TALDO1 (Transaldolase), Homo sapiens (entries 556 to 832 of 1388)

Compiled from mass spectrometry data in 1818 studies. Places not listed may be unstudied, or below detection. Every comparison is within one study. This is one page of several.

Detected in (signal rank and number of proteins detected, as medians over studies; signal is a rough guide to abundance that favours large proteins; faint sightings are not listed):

• KBM-7 cells  rank 420 of 7500 (1 study)
• sputum  rank 150 of 960 (5 studies, 78 to 220)
• pancreatic ductal adenocarcinoma cells  rank 180 of 1400 (1 study)
• articular cartilage  rank 300 of 3800 (2 studies, 190 to 410)
• brain organoids (Homo sapiens with Oropouche virus)  rank 350 of 5200 (1 study)
• vestibular schwannoma  rank 110 of 530 (1 study)
• neural stem cells  rank 450 of 8400 (2 studies)
• aortic valve  rank 300 of 3800 (1 study)
• SUIT-2 cells  rank 230 of 2300 (2 studies, 210 to 260)
• Huh7 cells  rank 400 of 6500 (14 studies, middle half 240 to 490)
• OE33 cells  rank 330 of 4600 (2 studies, 200 to 470)
• AC16 cells  rank 400 of 6500 (2 studies, 330 to 460)
• BT40 cells  rank 340 of 4600 (1 study)
• KGN cells  rank 320 of 4100 (3 studies, 230 to 380)
• A673 cells  rank 380 of 5900 (2 studies, 360 to 400)
• SF188 cells  rank 260 of 2800 (1 study)
• hippocampus  rank 320 of 4100 (4 studies, 200 to 790)
• CFPAC-1 cells  rank 230 of 2200 (2 studies, 180 to 280)
• ileum  rank 300 of 3500 (1 study)
• myotubes  rank 250 of 2500 (3 studies, 100 to 310)
• cerebellum  rank 310 of 3700 (5 studies, 63 to 390)
• 293T cells  rank 370 of 5400 (2 studies, 360 to 380)
• ES-2 cells  rank 350 of 4800 (1 study)
• soleus muscle  rank 340 of 4700 (2 studies, 45 to 640)
• acute myeloid leukemia cells  rank 330 of 4300 (1 study)
• brain  rank 330 of 4300 (6 studies, 180 to 500)
• hepatocytes  rank 300 of 3500 (7 studies, 210 to 680)
• neuroblastoma cells  rank 240 of 2300 (2 studies, 110 to 380)
• EBC-1 cells  rank 360 of 5000 (2 studies, 290 to 430)
• iPSC-derived neurons  rank 420 of 6800 (6 studies, 210 to 860)
• HD-MB03 cells  rank 330 of 4300 (2 studies, 320 to 350)
• dorsolateral prefrontal cortex  rank 270 of 2800 (1 study)
• C3A cells  rank 300 of 3400 (1 study)
• brainstem organoids  rank 280 of 3000 (1 study)
• medulloblastoma tumor  rank 460 of 8300 (1 study)
• SCC-25 cells  rank 290 of 3300 (1 study)
• hepatic progenitor cells  rank 300 of 3400 (1 study)
• colon organoids  rank 300 of 3300 (3 studies, 150 to 480)
• HEK293T cells (Homo sapiens with Severe acute respiratory syndrome coronavirus 2)  rank 370 of 5200 (1 study)
• myoblasts (Homo sapiens with Zika virus)  rank 300 of 3300 (1 study)
• H1299 cells  rank 440 of 7300 (3 studies, 390 to 640)
• SiHa cells  rank 200 of 1400 (1 study)
• frontal cortex  rank 310 of 3500 (6 studies, 130 to 830)
• pluripotent stem cells  rank 390 of 5600 (1 study)
• embryonic stem cells  rank 440 of 7100 (6 studies, 150 to 560)
• drain fluid  rank 200 of 1500 (1 study)
• carotid atherosclerotic plaque  rank 290 of 3000 (2 studies, 240 to 340)
• H441 cells  rank 460 of 7600 (3 studies, 360 to 460)
• jejunal mucosa  rank 420 of 6400 (1 study)
• oral squamous cell carcinoma  rank 360 of 4600 (1 study)
• gingiva  rank 200 of 1400 (1 study)
• Caki-1 cells  rank 250 of 2200 (3 studies, 220 to 280)
• lymphoblastoid cells  rank 320 of 3600 (2 studies, 300 to 340)
• WM-266-4 cells  rank 270 of 2500 (1 study)
• HFFF-TERT fibroblasts (Homo sapiens with human cytomegalovirus)  rank 410 of 5800 (1 study)
• teratoma  rank 310 of 3400 (1 study)
• colon cancer cells  rank 420 of 6100 (1 study)
• Mast97 cells  rank 500 of 8700 (1 study)
• HT-1080 cells  rank 380 of 5000 (5 studies, 180 to 660)
• WPMY-1 cells  rank 300 of 3100 (1 study)
• 2102Ep cells  rank 310 of 3200 (1 study)
• stem cell-derived cardiomyocyte aggregates  rank 340 of 4000 (1 study)
• MAST109 cells  rank 510 of 8700 (1 study)
• skin  rank 230 of 1800 (15 studies, middle half 160 to 320)
• esophageal epithelium  rank 270 of 2500 (1 study)
• MDA-MB-436 cells  rank 220 of 1600 (1 study)
• Burkitt lymphoma tumor  rank 380 of 4900 (1 study)
• induced hepatocytes  rank 420 of 5900 (1 study)
• ACH-3P cells  rank 280 of 2600 (1 study)
• T-REx-293 cells  rank 460 of 7100 (2 studies, 420 to 500)
• SK-N-BE(2) cells  rank 450 of 6600 (2 studies, 240 to 660)
• melanoma tumor  rank 290 of 2700 (1 study)
• gastric tumor tissue  rank 210 of 1500 (1 study)
• iPSC-derived podocytes  rank 320 of 3400 (1 study)
• SeAx cells  rank 330 of 3500 (1 study)
• left atrium  rank 410 of 5300 (1 study)
• BPH1 cells  rank 220 of 1600 (1 study)
• BxPC-3 cells  rank 300 of 2800 (4 studies, 220 to 350)
• aortic smooth muscle cells  rank 410 of 5300 (1 study)
• thoracic aorta  rank 470 of 6800 (1 study)
• cartilage  rank 140 of 620 (1 study)
• carotid artery  rank 270 of 2200 (1 study)
• adrenal gland  rank 460 of 6300 (3 studies, 280 to 640)
• COR-L24 cells  rank 530 of 8500 (1 study)
• HGEK-16 gingival keratinocytes (Homo sapiens with Aggregatibacter aphrophilus with Aggregatibacter actinomycetemcomitans)  rank 330 of 3300 (1 study)
• metastatic pancreatic ductal adenocarcinoma tumor  rank 480 of 7000 (1 study)
• visceral adipose tissue  rank 270 of 2300 (3 studies, 150 to 380)
• exocrine pancreas parenchyma  rank 290 of 2500 (1 study)
• adipocytes  rank 350 of 3700 (2 studies, 340 to 370)
• UPMM3 cells  rank 330 of 3200 (1 study)
• testis  rank 360 of 3900 (2 studies, 210 to 510)
• alveoli  rank 220 of 1400 (1 study)
• seminal vesicle  rank 250 of 1800 (1 study)
• HMEC-1 cells  rank 340 of 3300 (1 study)
• cytotrophoblast progenitor cells  rank 320 of 2900 (1 study)
• CHLA-266 cells  rank 310 of 2700 (1 study)
• JSQ-3 cells  rank 340 of 3300 (1 study)
• hepatocyte spheroids  rank 330 of 3200 (3 studies, 230 to 390)
• type 2 skeletal muscle fibers  rank 260 of 1900 (1 study)
• LNCaP-abl cells  rank 260 of 1900 (1 study)
• HEK293T cells (Homo sapiens with Human immunodeficiency virus 1)  rank 170 of 800 (1 study)
• wound fluid  rank 160 of 750 (1 study)
• NT2-D1 cells  rank 420 of 4800 (1 study)
• CD8+ T cell clones  rank 320 of 2800 (1 study)
• UPMM2 cells  rank 330 of 3000 (1 study)
• keratinocytes  rank 380 of 4100 (6 studies, 270 to 570)
• HPDE cells  rank 300 of 2500 (1 study)
• P12-ICHIKAWA cells  rank 350 of 3300 (1 study)
• BT-549 cells  rank 460 of 5900 (4 studies, 360 to 710)
• HGEK-16 gingival keratinocytes  rank 340 of 3100 (1 study)
• menstrual blood-derived mesenchymal stem cells  rank 220 of 1300 (1 study)
• retinal pigment epithelium  rank 510 of 7100 (1 study)
• colon mucosa  rank 370 of 3700 (4 studies, 190 to 530)
• B-ALL cells  rank 260 of 1800 (1 study)
• HEK293T cells (Homo sapiens with Human immunodeficiency virus 2)  rank 180 of 820 (1 study)
• HGEK-16 gingival keratinocytes (Homo sapiens with Aggregatibacter aphrophilus)  rank 350 of 3300 (1 study)
• kidney  rank 320 of 2700 (10 studies, middle half 200 to 440)
• SCC13 cells  rank 410 of 4400 (1 study)
• intestinal epithelial cell monolayers  rank 460 of 5500 (1 study)
• surgical drain fluid  rank 250 of 1700 (1 study)
• maternal-fetal contact region  rank 220 of 1200 (1 study)
• ReN-derived astrocytes  rank 300 of 2300 (1 study)
• foreskin fibroblasts  rank 340 of 3000 (3 studies, 220 to 380)
• thyroid  rank 280 of 1900 (3 studies, 210 to 430)
• KM12 cells  rank 460 of 5500 (2 studies, 240 to 690)
• neural stem cell spheroids  rank 320 of 2600 (1 study)
• OVSAHO cells  rank 440 of 5000 (1 study)
• urothelial cells (Homo sapiens with BK polyomavirus)  rank 550 of 7500 (1 study)
• SK-HEP-1 cells  rank 380 of 3600 (1 study)
• liver spheroids  rank 390 of 3700 (2 studies, 300 to 470)
• prostate cancer cells  rank 430 of 4500 (4 studies, 200 to 760)
• OSU-CLL cells  rank 180 of 840 (1 study)
• mesenchymal stem cells  rank 440 of 4800 (4 studies, 200 to 1200)
• kidney stone  rank 130 of 400 (1 study)
• A2780 cells  rank 500 of 6100 (4 studies, 360 to 660)
• colorectal adenoma  rank 460 of 5200 (2 studies, 240 to 680)
• cerebellar cortex  rank 220 of 1100 (2 studies, 110 to 330)
• AC16 cells (Homo sapiens with Severe acute respiratory syndrome coronavirus 2)  rank 420 of 4400 (1 study)
• Huh7 xenograft tumor (Homo sapiens with Mus musculus)  rank 430 of 4400 (1 study)
• breast  rank 310 of 2300 (6 studies, 160 to 670)
• anus  rank 330 of 2600 (1 study)
• HMy2.C1R cells  rank 570 of 7700 (1 study)
• pancreatic tumor stroma  rank 280 of 1900 (1 study)
• hepatic stellate cells  rank 520 of 6400 (1 study)
• PC-3 and PC-3M cells  rank 330 of 2600 (1 study)
• A375 cells  rank 490 of 5600 (16 studies, middle half 310 to 570)
• anterior lens capsule  rank 490 of 5500 (1 study)
• KCNR cells  rank 620 of 8700 (1 study)
• HSMM-C3 cells  rank 430 of 4100 (1 study)
• urothelial cells  rank 580 of 7500 (1 study)
• OMM2.3 cells  rank 380 of 3300 (1 study)
• endometrium  rank 420 of 4000 (1 study)
• internal thoracic artery endothelial cells  rank 370 of 3000 (1 study)
• sural nerve  rank 200 of 920 (1 study)
• sensorimotor cortex  rank 380 of 3200 (1 study)
• amniotic fluid cells  rank 280 of 1800 (3 studies, 220 to 400)
• decidua  rank 290 of 1900 (1 study)
• N/TERT keratinocytes  rank 460 of 4700 (1 study)
• meibomian gland carcinoma cells  rank 420 of 3800 (1 study)
• middle temporal gyrus  rank 390 of 3200 (1 study)
• BJ fibroblasts  rank 340 of 2500 (1 study)
• granulosa cells  rank 430 of 4000 (4 studies, 270 to 560)
• endometrial organoids  rank 220 of 1100 (1 study)
• temporal lobe  rank 420 of 3800 (1 study)
• cerebral cortex  rank 470 of 4600 (6 studies, 310 to 740)
• telencephalic organoids  rank 530 of 5900 (1 study)
• pluripotent stem cell-derived neurons  rank 440 of 4100 (1 study)
• pancreas  rank 350 of 2600 (7 studies, 63 to 440)
• substantia nigra  rank 390 of 3200 (4 studies, 260 to 550)
• olfactory neuroepithelial cells  rank 380 of 2900 (1 study)
• UM-UC-3 cells  rank 450 of 4100 (2 studies, 380 to 520)
• right atrium  rank 500 of 5200 (2 studies, 420 to 590)
• RC-K8 cells  rank 620 of 7800 (1 study)
• parietal cortex  rank 420 of 3700 (1 study)
• premotor cortex  rank 430 of 3700 (1 study)
• RT-112 cells  rank 360 of 2600 (2 studies, 340 to 380)
• HUVEC-CS cells  rank 540 of 5900 (1 study)
• ABC-1 cells  rank 410 of 3300 (1 study)
• hippocampal graft (Homo sapiens with Mus musculus)  rank 620 of 7600 (1 study)
• prostate tumor xenograft  rank 280 of 1500 (1 study)
• SK-MEL-239 cells  rank 490 of 4700 (1 study)
• kidney tubules  rank 500 of 5000 (1 study)
• 451Lu cells  rank 450 of 4000 (1 study)
• glioblastoma tumor  rank 400 of 3100 (1 study)
• occipital cortex  rank 440 of 3800 (1 study)
• lateral ganglionic eminence  rank 200 of 770 (1 study)
• HMC3 cells  rank 650 of 8100 (2 studies, 120 to 1200)
• blastocyst  rank 550 of 5800 (1 study)
• HCC827 cells  rank 490 of 4500 (2 studies, 230 to 740)
• epidermis  rank 330 of 2100 (4 studies, 260 to 440)
• OVCAR-3 cells  rank 630 of 7300 (3 studies, 140 to 1400)
• HK-2 cells (Homo sapiens with Severe acute respiratory syndrome coronavirus 2)  rank 480 of 4300 (1 study)
• peripheral nerve  rank 160 of 450 (1 study)
• NCI-H660 cells  rank 710 of 9500 (1 study)
• amygdala  rank 300 of 1700 (1 study)
• HPAC cells  rank 360 of 2400 (3 studies, 220 to 490)
• cerebral arteries  rank 150 of 430 (1 study)
• frontal lobe  rank 410 of 3000 (1 study)
• chorionic villi  rank 260 of 1100 (2 studies, 250 to 260)
• epidermal keratinocytes  rank 380 of 2600 (2 studies, 240 to 520)
• tear fluid and conjunctival cells  rank 250 of 1100 (1 study)
• SK-N-SH cells (Homo sapiens with Severe acute respiratory syndrome coronavirus 2)  rank 520 of 4600 (1 study)
• cortical neurons  rank 350 of 2200 (1 study)
• medial ganglionic eminence  rank 210 of 760 (1 study)
• urothelial tumor cells  rank 470 of 3700 (1 study)
• bladder cancer cell lines  rank 540 of 4900 (1 study)
• SQ20B cells  rank 440 of 3200 (1 study)
• cervix  rank 170 of 460 (1 study)
• MKN cells  rank 370 of 2200 (1 study)
• HCT-15 cells  rank 600 of 5900 (2 studies, 150 to 1000)
• colon goblet cells  rank 640 of 6800 (1 study)
• hCMEC/D3 cells  rank 580 of 5500 (2 studies, 220 to 930)
• glomerulus  rank 320 of 1600 (6 studies, 240 to 410)
• blood  rank 240 of 950 (3 studies, 120 to 360)
• HFE cells  rank 320 of 1700 (1 study)
• infected red blood cells (Plasmodium falciparum with Homo sapiens)  rank 340 of 1900 (1 study)
• Tig120 fibroblasts  rank 460 of 3500 (1 study)
• skeletal muscle myotubes  rank 460 of 3400 (2 studies, 200 to 720)
• transplanted colon organoids  rank 540 of 4700 (1 study)
• breast lobules  rank 240 of 900 (1 study)
• type 1 skeletal muscle fibers  rank 340 of 1900 (1 study)
• ERα-CALUX cells  rank 550 of 4700 (1 study)
• synovial fluid  rank 180 of 490 (1 study)
• A375R cells  rank 600 of 5600 (1 study)
• U2OS cells  rank 570 of 5000 (19 studies, middle half 380 to 680)
• LUHMES cells  rank 550 of 4700 (2 studies, 510 to 600)
• IMR-32 cells  rank 450 of 3200 (1 study)
• C1R cells  rank 380 of 2200 (1 study)
• fibroblastic foci  rank 360 of 2000 (2 studies, 310 to 410)
• SW1710 cells  rank 410 of 2500 (1 study)
• proximal tubular epithelial cells  rank 650 of 6400 (1 study)
• meninges  rank 430 of 2800 (2 studies, 370 to 490)
• C-33 A cells  rank 300 of 1400 (1 study)
• placental villi (Homo sapiens with Zika virus)  rank 470 of 3200 (1 study)
• iPSC-derived cardiomyocytes  rank 560 of 4600 (8 studies, middle half 490 to 650)
• cardiac organoids  rank 600 of 5200 (2 studies, 580 to 620)
• SK-N-SH cells (Homo sapiens with West Nile virus)  rank 470 of 3200 (1 study)
• lentoid bodies  rank 790 of 8700 (1 study)
• stem cell-derived islets  rank 580 of 4700 (1 study)
• paraganglioma  rank 500 of 3500 (1 study)
• Huh7 cells (Homo sapiens with Zika virus)  rank 360 of 1800 (1 study)
• SK-N-SH cells (Homo sapiens with Japanese encephalitis virus)  rank 490 of 3200 (1 study)
• entorhinal cortex  rank 610 of 4800 (1 study)
• arterial media  rank 230 of 670 (1 study)
• iPSC-derived astrocytes  rank 720 of 6800 (4 studies, 200 to 1700)
• gastric tumor tissue immune cells  rank 360 of 1600 (1 study)
• appendix  rank 400 of 2000 (1 study)
• dermis  rank 440 of 2500 (2 studies, 350 to 540)
• high-grade glioma  rank 520 of 3500 (2 studies, 450 to 580)
• NCI-H23 cells  rank 660 of 5400 (2 studies, 430 to 880)
• SK-N-BE(2)-C cells  rank 610 of 4700 (1 study)
• SK-N-SH cells  rank 520 of 3300 (1 study)
• SK-N-BE(2) cells (Homo sapiens with Human alphaherpesvirus 3)  rank 670 of 5600 (1 study)
• meningioma  rank 290 of 1100 (3 studies, 150 to 580)
• cultured breast cell line  rank 750 of 6900 (1 study)
• RD cells (Homo sapiens with Enterovirus A71)  rank 460 of 2600 (1 study)
• H226 cells  rank 510 of 3100 (1 study)
• prostate tumor orthograft (Homo sapiens with Mus musculus)  rank 490 of 3000 (1 study)
• differentiated SH-SY5Y cells  rank 330 of 1300 (1 study)
• bone marrow stromal stem cells  rank 550 of 3700 (1 study)
• mitral valve  rank 390 of 1900 (2 studies, 290 to 500)
• IGROV1 cells  rank 660 of 5200 (1 study)
• tubulointerstitium  rank 330 of 1300 (1 study)
• myocardium  rank 490 of 2800 (1 study)
• lymph  rank 150 of 250 (1 study)
• Expi293F cells  rank 540 of 3400 (1 study)
• MelJuSo cells  rank 670 of 5000 (2 studies, 600 to 730)
• CHME3 cells  rank 580 of 3800 (1 study)
• brain capillary  rank 190 of 390 (1 study)
• placental villi  rank 540 of 3200 (1 study)
• iPSC-derived cortical neurons  rank 700 of 5500 (2 studies, 420 to 980)
• iPSC-derived cardiac cells  rank 790 of 6800 (1 study)
• SW480 and SW620 cells  rank 580 of 3700 (1 study)
• BE(2)-C cells  rank 700 of 5400 (2 studies, 600 to 810)
• striatum  rank 280 of 840 (1 study)
• NCM460 cells  rank 350 of 1300 (1 study)
• outer annulus fibrosus  rank 370 of 1500 (1 study)